## Rattus norvegicus Wbp11 (WW domain-binding protein 11) [Q5PQQ2]

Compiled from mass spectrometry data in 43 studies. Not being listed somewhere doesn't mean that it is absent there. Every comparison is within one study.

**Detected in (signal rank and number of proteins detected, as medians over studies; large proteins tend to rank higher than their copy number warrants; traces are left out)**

- heart primordium: rank 950 of 7200 (1 study)
- spermatocytes: rank 750 of 4300 (1 study)
- primitive heart tube: rank 1100 of 7100 (1 study)
- R28 cells: rank 820 of 4200 (1 study)
- spermatids: rank 900 of 4200 (1 study)
- INS-1 cells: rank 1200 of 5000 (1 study)
- atrial cardiomyocytes: rank 1100 of 4400 (1 study)
- INS-1 832/13 cells: rank 1000 of 3200 (1 study)
- spleen: rank 1000 of 2600 (1 study)
- INS-1E cells: rank 1800 of 6300 (2 studies, 1600 to 2100)
- Sertoli cells: rank 1600 of 4400 (1 study)
- testis: rank 1400 of 2900 (3 studies, 1200 to 1900)
- bone marrow mesenchymal stromal cells: rank 2200 of 7300 (1 study)
- cardiomyocytes: rank 1700 of 4000 (3 studies, 1000 to 2100)
- neurointermediate lobe of pituitary: rank 2300 of 7400 (2 studies, 1800 to 2700)
- visual cortex: rank 1200 of 1900 (1 study)
- NR8383 cells: rank 2300 of 6000 (1 study)
- PC12 cells: rank 1800 of 3700 (2 studies, 1400 to 2200)
- RCS cells: rank 1900 of 3400 (1 study)
- heart: rank 2600 of 6400 (3 studies, 2400 to 2700)
- kidney: rank 2700 of 6200 (4 studies, 1700 to 4600)
- liver: rank 2400 of 4900 (2 studies, 1800 to 3100)
- astrocytes: rank 2200 of 3700 (1 study)
- lateral septum: rank 2200 of 3800 (1 study)
- cultured neuronal cells: rank 2900 of 6300 (1 study)
- lung: rank 2600 of 5100 (3 studies, 1400 to 3900)
- thymus: rank 2400 of 3800 (1 study)
- spinal cord: rank 3100 of 6000 (2 studies, 2400 to 3800)
- cortical neurons: rank 2800 of 4700 (1 study)
- hippocampus: rank 3500 of 6800 (4 studies, 2400 to 4400)
- right atrium: rank 3400 of 5700 (1 study)
- submandibular gland: rank 3100 of 4700 (1 study)
- glomerulus: rank 3600 of 6200 (1 study)
- right ventricle: rank 3400 of 5300 (1 study)
- left atrium: rank 3600 of 5600 (1 study)
- kidney tubules: rank 3700 of 5900 (1 study)
- left ventricle: rank 3700 of 5400 (1 study)

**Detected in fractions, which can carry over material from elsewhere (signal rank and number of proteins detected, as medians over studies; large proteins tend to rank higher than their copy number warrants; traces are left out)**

- INS-1E cells, nucleus: rank 1000 of 9300 (1 study)
- INS-1E cells, membranes: rank 1500 of 9300 (1 study)

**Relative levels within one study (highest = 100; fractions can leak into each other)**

- testis 100, lung 57, kidney 46
- fractions of INS-1E cells: nucleus 100, membranes 41, whole 29, cytoplasm 16

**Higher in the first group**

- liver microsomal fraction of adult male Wistar rats | amphetamine (4 mg/kg daily, 10 days) vs saline control | 2.1× (n=3)
- liver microsomal fraction of adult male Wistar rats | morphine (10 mg/kg daily, 10 days) vs saline control | 1.9× (n=3)

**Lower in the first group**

- lungs of neonatal rats | bronchopulmonary dysplasia model with vehicle vs sham | quantified only in Sham (n=6)

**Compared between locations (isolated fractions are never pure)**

- Rattus norvegicus INS-1E cells | cytoplasm vs total lysate | 2.3× lower (n=3)
- Rattus norvegicus INS-1E cells | nucleus vs total lysate | 3.3× higher (n=3)
- Rattus norvegicus | testis vs liver, both fresh frozen | 3.9× higher (n=4)
- Rattus norvegicus | testis vs kidney | 2.2× higher (n=4)